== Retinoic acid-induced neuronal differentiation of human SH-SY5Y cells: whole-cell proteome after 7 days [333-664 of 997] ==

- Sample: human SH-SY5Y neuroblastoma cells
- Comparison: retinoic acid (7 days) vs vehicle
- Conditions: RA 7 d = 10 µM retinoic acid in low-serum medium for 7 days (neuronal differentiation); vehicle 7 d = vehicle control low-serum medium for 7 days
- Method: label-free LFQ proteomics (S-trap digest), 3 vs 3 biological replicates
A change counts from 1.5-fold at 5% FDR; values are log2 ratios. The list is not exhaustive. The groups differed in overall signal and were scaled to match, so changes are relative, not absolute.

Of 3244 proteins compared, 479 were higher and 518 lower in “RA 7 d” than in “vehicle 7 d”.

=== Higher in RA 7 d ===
- DCAF7 – DDB1- and CUL4-associated factor 7	+1.2, 3/3 agree
- ABHD11 – sn-1-specific diacylglycerol lipase ABHD11	+1.1, 3/3 agree
- PNPLA6 – Patatin-like phospholipase domain-containing protein 6	+1.1, 3/3 agree
- GNAI2 – Guanine nucleotide-binding protein G(i) subunit alpha-2	+1.1, 3/3 agree
- DST – Dystonin	+1.1, 3/3 agree
- SYN1 – Synapsin-1	+1.1, 3/3 agree
- MACROH2A2 – Core histone macro-H2A.2	+1.1, 3/3 agree
- KIF22 – Kinesin-like protein KIF22	+1.1, 2/2 agree
- PRKAR2B – cAMP-dependent protein kinase type II-beta regulatory subunit	+1.1, 3/3 agree
- RABEP1 – Rab GTPase-binding effector protein 1	+1.1, 3/3 agree
- MEMO1 – Protein MEMO1	+1.1, 3/3 agree
- C11orf96 – Uncharacterized protein C11orf96	+1.1, 3/3 agree
- H1-0 – Histone H1.0	+1.1, 3/3 agree
- CMAS – N-acylneuraminate cytidylyltransferase	+1.1, 3/3 agree
- TUBB2A – Tubulin beta-2A chain	+1.1, 3/3 agree
- VAT1 – Synaptic vesicle membrane protein VAT-1 homolog	+1.1, 3/3 agree
- KIF13B – Kinesin-like protein KIF13B	+1.1, 3/3 agree
- IAH1 – Isoamyl acetate-hydrolyzing esterase 1 homolog	+1.0, 3/3 agree
- KNTC1 – Kinetochore-associated protein 1	+1.0, 2/2 agree
- TOR1AIP1 – Torsin-1A-interacting protein 1	+1.0, 3/3 agree
- RTN1 – Reticulon-1	+1.0, 3/3 agree
- WASHC2A – WASH complex subunit 2A	+1.0, 3/3 agree
- HPCAL1/HPCA/NCALD – Hippocalcin-like protein 1	+1.0, 3/3 agree
- LSAMP – Limbic system-associated membrane protein	+1.0, 3/3 agree
- ATP2B1 – Plasma membrane calcium-transporting ATPase 1	+1.0, 3/3 agree
- CPNE1 – Copine-1	+1.0, 3/3 agree
- PPP1R12A – Protein phosphatase 1 regulatory subunit 12A	+1.0, 3/3 agree
- TM9SF2 – Transmembrane 9 superfamily member 2	+1.0, 3/3 agree
- CTNND1 – Catenin delta-1	+1.0, 3/3 agree
- CIRBP – Cold-inducible RNA-binding protein	+1.0, 3/3 agree
- ASAH1 – Acid ceramidase	+1.0, 3/3 agree
- PCOLCE – Procollagen C-endopeptidase enhancer 1	+1.0, 3/3 agree
- CAMK2D – Calcium/calmodulin-dependent protein kinase type II subunit delta	+1.0, 3/3 agree
- NDUFB7 – NADH dehydrogenase [ubiquinone] 1 beta subcomplex subunit 7	+1.0, 3/3 agree
- PCYT1A/PCYT1B – Choline-phosphate cytidylyltransferase A	+1.0, 3/3 agree
- KIFAP3 – Kinesin-associated protein 3	+1.0, 3/3 agree
- NIT1 – Deaminated glutathione amidase	+1.0, 3/3 agree
- PURA – Transcriptional activator protein Pur-alpha	+1.0, 3/3 agree
- ACAA1 – 3-ketoacyl-CoA thiolase, peroxisomal	+1.0, 3/3 agree
- HEXB – Beta-hexosaminidase subunit beta	+1.0, 3/3 agree
- HNRNPLL – Heterogeneous nuclear ribonucleoprotein L-like	+1.0, 3/3 agree
- ACOT13 – Acyl-coenzyme A thioesterase 13	+1.0, 3/3 agree
- AP3D1 – AP-3 complex subunit delta-1	+1.0, 3/3 agree
- LSM6 – U6 snRNA-associated Sm-like protein LSm6	+0.9, 3/3 agree
- XPNPEP1 – Xaa-Pro aminopeptidase 1	+0.9, 3/3 agree
- HP1BP3 – Heterochromatin protein 1-binding protein 3	+0.9, 3/3 agree
- METAP2 – Methionine aminopeptidase 2	+0.9, 3/3 agree
- PALM – Paralemmin-1	+0.9, 3/3 agree
- DDAH2 – Putative hydrolase DDAH2	+0.9, 3/3 agree
- TMX4 – Thioredoxin-related transmembrane protein 4	+0.9, 3/3 agree
- MAOB – Amine oxidase [flavin-containing] B	+0.9, 3/3 agree
- MTX2 – Metaxin-2	+0.9, 3/3 agree
- SOD2 – Superoxide dismutase [Mn], mitochondrial	+0.9, 3/3 agree
- HTT – Huntingtin	+0.9, 3/3 agree
- ATG7 – Ubiquitin-like modifier-activating enzyme ATG7	+0.9, 3/3 agree
- OSBPL11/OSBPL10 – Oxysterol-binding protein-related protein 11	+0.9, 3/3 agree
- PCCB – Propionyl-CoA carboxylase beta chain, mitochondrial	+0.9, 3/3 agree
- COASY – Bifunctional coenzyme A synthase	+0.9, 2/2 agree
- TBCEL – Tubulin-specific chaperone cofactor E-like protein	+0.9, 3/3 agree
- GMPPA – Mannose-1-phosphate guanylyltransferase regulatory subunit alpha	+0.9, 3/3 agree
- ANGEL2 – Protein angel homolog 2	+0.9, 3/3 agree
- EIF4A2 – Eukaryotic initiation factor 4A-II	+0.9, 3/3 agree
- GNS – N-acetylglucosamine-6-sulfatase	+0.9, 3/3 agree
- SRRM1 – Serine/arginine repetitive matrix protein 1	+0.9, 3/3 agree
- ALDH5A1 – Succinate-semialdehyde dehydrogenase, mitochondrial	+0.9, 3/3 agree
- CYBC1 – Cytochrome b-245 chaperone 1	+0.9, 3/3 agree
- CTNNA2 – Catenin alpha-2	+0.9, 3/3 agree
- HAGH – Hydroxyacylglutathione hydrolase, mitochondrial	+0.9, 3/3 agree
- GBA1 – Lysosomal acid glucosylceramidase	+0.9, 3/3 agree
- TMOD2 – Tropomodulin-2	+0.9, 3/3 agree
- ACBD3 – Golgi resident protein GCP60	+0.9, 3/3 agree
- NUDT16L1 – Tudor-interacting repair regulator protein	+0.9, 3/3 agree
- SUCLG2 – Succinate--CoA ligase [GDP-forming] subunit beta, mitochondrial	+0.9, 3/3 agree
- PPP2R1A – Serine/threonine-protein phosphatase 2A 65 kDa regulatory subunit A alpha isoform	+0.9, 3/3 agree
- GLUD1/GLUD2 – Glutamate dehydrogenase 1, mitochondrial	+0.9, 3/3 agree
- DUSP3 – Dual specificity protein phosphatase 3	+0.9, 3/3 agree
- FLNB – Filamin-B	+0.8, 3/3 agree
- PIGT – GPI-anchor transamidase component PIGT	+0.8, 3/3 agree
- DCLK2 – Serine/threonine-protein kinase DCLK2	+0.8, 3/3 agree
- NXF1 – Nuclear RNA export factor 1	+0.8, 3/3 agree
- CAPN1 – Calpain-1 catalytic subunit	+0.8, 3/3 agree
- LRSAM1 – E3 ubiquitin-protein ligase LRSAM1	+0.8, 3/3 agree
- APOO – MICOS complex subunit MIC26	+0.8, 3/3 agree

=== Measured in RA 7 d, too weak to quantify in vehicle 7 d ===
- SCD – Stearoyl-CoA desaturase	3/3 replicates
- LIMA1 – LIM domain and actin-binding protein 1	3/3 replicates
- UFSP2 – Ufm1-specific protease 2	3/3 replicates
- RALB – Ras-related protein Ral-B	3/3 replicates
- NCOA7 – Nuclear receptor coactivator 7	3/3 replicates
- TNKS1BP1 – 182 kDa tankyrase-1-binding protein	3/3 replicates
- LRRC57 – Leucine-rich repeat-containing protein 57	3/3 replicates
- CHN1 – N-chimaerin	3/3 replicates
- PLXNA2/PLXNA3 – Plexin-A2	3/3 replicates
- CD200 – OX-2 membrane glycoprotein	3/3 replicates
- ATAT1 – Alpha-tubulin N-acetyltransferase 1	3/3 replicates
- FSD1L – FSD1-like protein	3/3 replicates
- DHRS3 – Short-chain dehydrogenase/reductase 3	3/3 replicates
- TOM1L2 – TOM1-like protein 2	3/3 replicates
- OGFOD3 – 2-oxoglutarate and iron-dependent oxygenase domain-containing protein 3	3/3 replicates
- PPCS – Phosphopantothenate--cysteine ligase	3/3 replicates
- MECP2 – Methyl-CpG-binding protein 2	3/3 replicates
- PCIF1 – mRNA (2'-O-methyladenosine-N(6)-)-methyltransferase	3/3 replicates
- ZYX – Zyxin	3/3 replicates
- CLPTM1 – Putative lipid scramblase CLPTM1	3/3 replicates
- ARHGEF11 – Rho guanine nucleotide exchange factor 11	3/3 replicates
- MYO18A – Unconventional myosin-XVIIIa	3/3 replicates
- VPS26B – Vacuolar protein sorting-associated protein 26B	3/3 replicates
- MRC2 – C-type mannose receptor 2	3/3 replicates
- RDH14 – Retinol dehydrogenase 14	3/3 replicates
- FUCA1 – Tissue alpha-L-fucosidase	3/3 replicates
- MARCHF5 – E3 ubiquitin-protein ligase MARCHF5	3/3 replicates
- NAXD – ATP-dependent (S)-NAD(P)H-hydrate dehydratase	3/3 replicates
- ZMIZ1/ZMIZ2 – Zinc finger MIZ domain-containing protein 1	3/3 replicates
- RIPK1 – Receptor-interacting serine/threonine-protein kinase 1	3/3 replicates
- TSHZ3/TSHZ2/TSHZ1 – Teashirt homolog 3	3/3 replicates
- MPHOSPH8 – M-phase phosphoprotein 8	3/3 replicates
- ZCCHC8 – Zinc finger CCHC domain-containing protein 8	3/3 replicates
- QRICH1 – Transcriptional regulator QRICH1	3/3 replicates
- TGM2 – Protein-glutamine gamma-glutamyltransferase 2	3/3 replicates
- SYN2 – Synapsin-2	3/3 replicates
- SPNS1 – Protein spinster homolog 1	3/3 replicates
- MYO1D – Unconventional myosin-Id	3/3 replicates
- PIGN – GPI ethanolamine phosphate transferase 1	3/3 replicates
- MAP7D1 – MAP7 domain-containing protein 1	3/3 replicates
- PLCD1 – 1-phosphatidylinositol 4,5-bisphosphate phosphodiesterase delta-1	3/3 replicates
- GALC – Galactocerebrosidase	3/3 replicates
- N/A – Uncharacterized protein FLJ45252	3/3 replicates
- SNX9 – Sorting nexin-9	3/3 replicates
- FNBP1 – Formin-binding protein 1	3/3 replicates
- CAMSAP2 – Calmodulin-regulated spectrin-associated protein 2	3/3 replicates
- GNAZ – Guanine nucleotide-binding protein G(z) subunit alpha	3/3 replicates
- RAP1GAP2 – Rap1 GTPase-activating protein 2	3/3 replicates
- INPPL1 – Phosphatidylinositol 3,4,5-trisphosphate 5-phosphatase 2	3/3 replicates
- ATL3 – Atlastin-3	3/3 replicates
- RBM6 – RNA-binding protein 6	3/3 replicates
- HIF1AN – Hypoxia-inducible factor 1-alpha inhibitor	3/3 replicates
- PITRM1 – Presequence protease, mitochondrial	3/3 replicates
- SELENOF – Selenoprotein F	3/3 replicates
- MTMR2 – Phosphatidylinositol-3,5-bisphosphate 3-phosphatase MTMR2	3/3 replicates
- ARFGEF1 – Brefeldin A-inhibited guanine nucleotide-exchange protein 1	3/3 replicates
- MBOAT7 – Membrane-bound acylglycerophosphatidylinositol O-acyltransferase MBOAT7	3/3 replicates
- RAPGEF4 – Rap guanine nucleotide exchange factor 4	3/3 replicates
- TRPT1 – tRNA 2'-phosphotransferase 1	3/3 replicates
- PLCD4 – 1-phosphatidylinositol 4,5-bisphosphate phosphodiesterase delta-4	3/3 replicates
- UAP1L1 – UDP-N-acetylhexosamine pyrophosphorylase-like protein 1	3/3 replicates
- SUN2 – SUN domain-containing protein 2	3/3 replicates
- TBP/TBPL2 – TATA-box-binding protein	3/3 replicates
- GUSB – Beta-glucuronidase	3/3 replicates
- UNC5C – Netrin receptor UNC5C	3/3 replicates
- SORCS1 – VPS10 domain-containing receptor SorCS1	3/3 replicates
- RGL2 – Ral guanine nucleotide dissociation stimulator-like 2	3/3 replicates
- SLC12A9 – Solute carrier family 12 member 9	3/3 replicates
- TRAPPC5 – Trafficking protein particle complex subunit 5	3/3 replicates
- TBC1D9B/TBC1D9 – TBC1 domain family member 9B	3/3 replicates
- DPY30 – Protein dpy-30 homolog	3/3 replicates
- MAPK12 – Mitogen-activated protein kinase 12	3/3 replicates
- RPP40 – Ribonuclease P protein subunit p40	3/3 replicates
- TGFBRAP1 – Transforming growth factor-beta receptor-associated protein 1	3/3 replicates
- TRIM3 – Tripartite motif-containing protein 3	3/3 replicates
- NISCH – Nischarin	3/3 replicates
- ATP2C1 – Calcium-transporting ATPase type 2C member 1	3/3 replicates
- COG2 – Conserved oligomeric Golgi complex subunit 2	3/3 replicates
- KRIT1 – Krev interaction trapped protein 1	3/3 replicates
- SNX24 – Sorting nexin-24	3/3 replicates
- TAF6L – TAF6-like RNA polymerase II p300/CBP-associated factor-associated factor 65 kDa subunit 6L	3/3 replicates
- HERC2/HERC2P3 – E3 ubiquitin-protein ligase HERC2	3/3 replicates
- B4GALT3 – Beta-1,4-galactosyltransferase 3	3/3 replicates

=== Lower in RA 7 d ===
- GSE1 – Genetic suppressor element 1	-1.1, 2/2 agree
- TTI1 – TELO2-interacting protein 1 homolog	-1.1, 2/2 agree
- POLB – DNA polymerase beta	-1.1, 3/3 agree
- ATRX – Transcriptional regulator ATRX	-1.1, 3/3 agree
- UTP18 – U3 small nucleolar RNA-associated protein 18 homolog	-1.1, 2/2 agree
- INPP4A – Inositol polyphosphate-4-phosphatase type I A	-1.1, 3/3 agree
- WASHC5 – WASH complex subunit 5	-1.1, 2/2 agree
- INTS4 – Integrator complex subunit 4	-1.0, 3/3 agree
- SYF2 – Pre-mRNA-splicing factor SYF2	-1.0, 2/2 agree
- HECTD4 – Probable E3 ubiquitin-protein ligase HECTD4	-1.0, 3/3 agree
- NOLC1 – Nucleolar and coiled-body phosphoprotein 1	-1.0, 3/3 agree
- CAD/CPS1 – Multifunctional protein CAD	-1.0, 3/3 agree
- PAICS – Bifunctional phosphoribosylaminoimidazole carboxylase/phosphoribosylaminoimidazole succinocarboxamide synthetase	-1.0, 3/3 agree
- NIPBL – Nipped-B-like protein	-1.0, 3/3 agree
- NCAPG2 – Condensin-2 complex subunit G2	-1.0, 3/3 agree
- PDS5A – Sister chromatid cohesion protein PDS5 homolog A	-1.0, 3/3 agree
- DDX24 – ATP-dependent RNA helicase DDX24	-1.0, 3/3 agree
- PDGFRB – Platelet-derived growth factor receptor beta	-1.0, 2/2 agree
- DDX50 – ATP-dependent RNA helicase DDX50	-1.0, 3/3 agree
- IDI1 – Isopentenyl-diphosphate Delta-isomerase 1	-1.0, 3/3 agree
- CHGA – Chromogranin-A	-1.0, 3/3 agree
- CNBP – CCHC-type zinc finger nucleic acid binding protein	-1.0, 3/3 agree
- ANXA2 – Annexin A2	-1.0, 2/2 agree
- PDCD5 – Programmed cell death protein 5	-1.0, 3/3 agree
- CHD1L – Chromodomain-helicase-DNA-binding protein 1-like	-1.0, 2/2 agree
- NUDT5 – ADP-sugar pyrophosphatase	-1.0, 3/3 agree
- ARHGEF1 – Rho guanine nucleotide exchange factor 1	-1.0, 3/3 agree
- BSG – Basigin	-1.0, 3/3 agree
- DDX18 – ATP-dependent RNA helicase DDX18	-1.0, 3/3 agree
- NCAPH – Condensin complex subunit 2	-1.0, 2/2 agree
- TSR1 – Pre-rRNA-processing protein TSR1 homolog	-1.0, 3/3 agree
- POLD1 – DNA polymerase delta catalytic subunit	-1.0, 2/2 agree
- WRNIP1 – ATPase WRNIP1	-1.0, 2/2 agree
- PNMA2 – Paraneoplastic antigen Ma2	-1.0, 2/2 agree
- SPINDOC – Spindlin interactor and repressor of chromatin-binding protein	-1.0, 3/3 agree
- CEBPZ – CCAAT/enhancer-binding protein zeta	-1.0, 3/3 agree
- EXOSC8 – Exosome complex component RRP43	-0.9, 3/3 agree
- DBR1 – Lariat debranching enzyme	-0.9, 2/2 agree
- RBM28 – RNA-binding protein 28	-0.9, 3/3 agree
- SMC2 – Structural maintenance of chromosomes protein 2	-0.9, 3/3 agree
- EIF5A/EIF5AL1/EIF5A2 – Eukaryotic translation initiation factor 5A-1	-0.9, 3/3 agree
- METTL1 – tRNA (guanine-N(7)-)-methyltransferase	-0.9, 3/3 agree
- DDX46 – Probable ATP-dependent RNA helicase DDX46	-0.9, 3/3 agree
- GINS4 – DNA replication complex GINS protein SLD5	-0.9, 2/2 agree
- OXSR1 – Serine/threonine-protein kinase OSR1	-0.9, 3/3 agree
- TBL3 – Transducin beta-like protein 3	-0.9, 3/3 agree
- DNAJC13 – DnaJ homolog subfamily C member 13	-0.9, 3/3 agree
- PTK2 – Focal adhesion kinase 1	-0.9, 2/2 agree
- PRKCA/PRKCG – Protein kinase C alpha type	-0.9, 3/3 agree
- PPP6R3 – Serine/threonine-protein phosphatase 6 regulatory subunit 3	-0.9, 3/3 agree
- MRPL45 – Large ribosomal subunit protein mL45	-0.9, 3/3 agree
- LIN7C – Protein lin-7 homolog C	-0.9, 2/2 agree
- RCL1 – RNA 3'-terminal phosphate cyclase-like protein	-0.9, 3/3 agree
- LARP1 – La-related protein 1	-0.9, 3/3 agree
- GART – Trifunctional purine biosynthetic protein adenosine-3	-0.9, 3/3 agree
- PNP – Purine nucleoside phosphorylase	-0.9, 3/3 agree
- CHMP7 – Charged multivesicular body protein 7	-0.9, 3/3 agree
- UBR5 – E3 ubiquitin-protein ligase UBR5	-0.9, 2/2 agree
- KIF1A – Kinesin-like protein KIF1A	-0.9, 3/3 agree
- PPP1R10 – Serine/threonine-protein phosphatase 1 regulatory subunit 10	-0.9, 3/3 agree
- CSTF1 – Cleavage stimulation factor subunit 1	-0.9, 3/3 agree
- MAD2L1 – Mitotic spindle assembly checkpoint protein MAD2A	-0.9, 3/3 agree
- NOC3L – Nucleolar complex protein 3 homolog	-0.9, 3/3 agree
- ROCK2 – Rho-associated protein kinase 2	-0.9, 3/3 agree
- DCXR – L-xylulose reductase	-0.9, 3/3 agree
- MRPL17 – Large ribosomal subunit protein bL17m	-0.9, 3/3 agree
- EMG1 – Ribosomal RNA small subunit methyltransferase NEP1	-0.9, 3/3 agree
- GNL3 – Guanine nucleotide-binding protein-like 3	-0.9, 3/3 agree
- RPS15 – Small ribosomal subunit protein uS19	-0.8, 3/3 agree
- MRPL37 – Large ribosomal subunit protein mL37	-0.8, 3/3 agree
- GSTO1 – Glutathione S-transferase omega-1	-0.8, 3/3 agree
- CETN2/CETN1 – Centrin-2	-0.8, 3/3 agree
- GBE1 – 1,4-alpha-glucan-branching enzyme	-0.8, 2/2 agree
- PRPSAP1 – Phosphoribosyl pyrophosphate synthase-associated protein 1	-0.8, 3/3 agree
- IMPDH2 – Inosine-5'-monophosphate dehydrogenase 2	-0.8, 3/3 agree
- TBCD – Tubulin-specific chaperone D	-0.8, 3/3 agree
- RBM22 – Pre-mRNA-splicing factor RBM22	-0.8, 3/3 agree
- EIF3E – Eukaryotic translation initiation factor 3 subunit E	-0.8, 3/3 agree
- DHX57 – Putative ATP-dependent RNA helicase DHX57	-0.8, 3/3 agree
- UBQLN2 – Ubiquilin-2	-0.8, 3/3 agree
- B3GAT3 – Galactosylgalactosylxylosylprotein 3-beta-glucuronosyltransferase 3	-0.8, 2/2 agree
- UMPS – Uridine 5'-monophosphate synthase	-0.8, 3/3 agree
- MPST – 3-mercaptopyruvate sulfurtransferase	-0.8, 3/3 agree

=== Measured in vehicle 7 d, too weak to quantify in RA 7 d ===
- UNC119B – Protein unc-119 homolog B	3/3 replicates
- DNAAF5 – Dynein axonemal assembly factor 5	3/3 replicates
- EIF2B5 – Translation initiation factor eIF2B subunit epsilon	3/3 replicates
- RRM2 – Ribonucleoside-diphosphate reductase subunit M2	3/3 replicates
- ARRB2 – Beta-arrestin-2	3/3 replicates
- CLGN – Calmegin	3/3 replicates
- NDUFAF2 – NADH dehydrogenase [ubiquinone] 1 alpha subcomplex assembly factor 2	3/3 replicates
- HAND2 – Heart- and neural crest derivatives-expressed protein 2	3/3 replicates
- UCK2/UCK1 – Uridine-cytidine kinase 2	3/3 replicates
- SP1 – Transcription factor Sp1	3/3 replicates
- RCOR1 – REST corepressor 1	3/3 replicates
- TIMM17B – Mitochondrial import inner membrane translocase subunit Tim17-B	3/3 replicates
- AFG2A – ATPase family gene 2 protein homolog A	3/3 replicates
- SLC1A5 – Neutral amino acid transporter B(0)	3/3 replicates
- ISY1 – Pre-mRNA-splicing factor ISY1 homolog	3/3 replicates
- IBA57 – Iron-sulfur cluster assembly factor IBA57, mitochondrial	3/3 replicates
- ANAPC1 – Anaphase-promoting complex subunit 1	3/3 replicates
- DDX41 – Probable ATP-dependent RNA helicase DDX41	3/3 replicates
- PPAN – Suppressor of SWI4 1 homolog	3/3 replicates
- SRPK1 – SRSF protein kinase 1	3/3 replicates
- ATAD2 – ATPase family AAA domain-containing protein 2	3/3 replicates
- IFT25 – Intraflagellar transport protein 25 homolog	3/3 replicates
- CLUH/PCDHAC2 – Clustered mitochondria protein homolog	3/3 replicates
- UTP11 – Probable U3 small nucleolar RNA-associated protein 11	3/3 replicates
- TPX2 – Targeting protein for Xklp2	3/3 replicates
- SRP19 – Signal recognition particle 19 kDa protein	3/3 replicates
- EFHD2/EFHD1 – EF-hand domain-containing protein D2	3/3 replicates
- CLPTM1L – Lipid scramblase CLPTM1L	3/3 replicates
- MAPK8IP3 – C-Jun-amino-terminal kinase-interacting protein 3	3/3 replicates
- PRIM1 – DNA primase small subunit	3/3 replicates
- PAK4/PAK5 – Serine/threonine-protein kinase PAK 4	3/3 replicates
- GAL – Galanin peptides	3/3 replicates
- COMMD3 – COMM domain-containing protein 3	3/3 replicates
- IVNS1ABP – Influenza virus NS1A-binding protein	3/3 replicates
- LZTFL1 – Leucine zipper transcription factor-like protein 1	3/3 replicates
- EEFSEC – Selenocysteine-specific elongation factor	3/3 replicates
- ZMYM4 – Zinc finger MYM-type protein 4	3/3 replicates
- PUS1 – Pseudouridylate synthase 1 homolog	3/3 replicates
- CDC23 – Cell division cycle protein 23 homolog	3/3 replicates
- IFIT5 – Interferon-induced protein with tetratricopeptide repeats 5	3/3 replicates
- DIAPH1 – Protein diaphanous homolog 1	3/3 replicates
- PLOD1 – Procollagen-lysine,2-oxoglutarate 5-dioxygenase 1	3/3 replicates
- RPS6KA1 – Ribosomal protein S6 kinase alpha-1	3/3 replicates
- DNAAF10 – Dynein axonemal assembly factor 10	3/3 replicates
- LHPP – Phospholysine phosphohistidine inorganic pyrophosphate phosphatase	3/3 replicates
- ECI2 – Enoyl-CoA delta isomerase 2	3/3 replicates
- AAR2 – Protein AAR2 homolog	3/3 replicates
- LYAR – Cell growth-regulating nucleolar protein	3/3 replicates
- RAF1/ARAF – RAF proto-oncogene serine/threonine-protein kinase	3/3 replicates
- MSTO1 – Protein misato homolog 1	3/3 replicates
- ZCCHC3 – Zinc finger CCHC domain-containing protein 3	3/3 replicates
- LYPLAL1 – Lysophospholipase-like protein 1	3/3 replicates
- SPTLC2 – Serine palmitoyltransferase 2	3/3 replicates
- HSD17B7 – 3-keto-steroid reductase/17-beta-hydroxysteroid dehydrogenase 7	3/3 replicates
- ELP3 – Elongator complex protein 3	3/3 replicates
- SENP3 – Sentrin-specific protease 3	3/3 replicates
- PDCL3 – Phosducin-like protein 3	3/3 replicates
- DDX49 – Probable ATP-dependent RNA helicase DDX49	3/3 replicates
- COQ8A – Atypical kinase COQ8A, mitochondrial	3/3 replicates
- DPF1 – Zinc finger protein neuro-d4	3/3 replicates
- CCZ1/CCZ1B – Vacuolar fusion protein CCZ1 homolog	3/3 replicates
- IMP4 – U3 small nucleolar ribonucleoprotein protein IMP4	3/3 replicates
- LDB1/LDB2 – LIM domain-binding protein 1	3/3 replicates
- FASTKD5 – FAST kinase domain-containing protein 5, mitochondrial	3/3 replicates
- POLE3 – DNA polymerase epsilon subunit 3	3/3 replicates
- SAAL1 – Protein SAAL1	3/3 replicates
- SLC4A1AP – Kanadaptin	3/3 replicates
- SACS – Sacsin	3/3 replicates
- UTP6 – U3 small nucleolar RNA-associated protein 6 homolog	3/3 replicates
- WTAP – Pre-mRNA-splicing regulator WTAP	3/3 replicates
- SPC25 – Kinetochore protein Spc25	3/3 replicates
- MAPRE2 – Microtubule-associated protein RP/EB family member 2	3/3 replicates
- CEP44 – Centrosomal protein of 44 kDa	3/3 replicates
- RPAP3 – RNA polymerase II-associated protein 3	3/3 replicates
- SFSWAP – Splicing factor, suppressor of white-apricot homolog	3/3 replicates
- RCOR2 – REST corepressor 2	3/3 replicates
- GATAD2A – Transcriptional repressor p66-alpha	3/3 replicates
- FKBP7 – Peptidyl-prolyl cis-trans isomerase FKBP7	3/3 replicates
- COMMD2 – COMM domain-containing protein 2	3/3 replicates
- LPIN1/LPIN2 – Phosphatidate phosphatase LPIN1	3/3 replicates
- STAT5B/STAT5A – Signal transducer and activator of transcription 5B	3/3 replicates
- ACTR3B – Actin-related protein 3B	3/3 replicates
- AKT1S1 – Proline-rich AKT1 substrate 1	3/3 replicates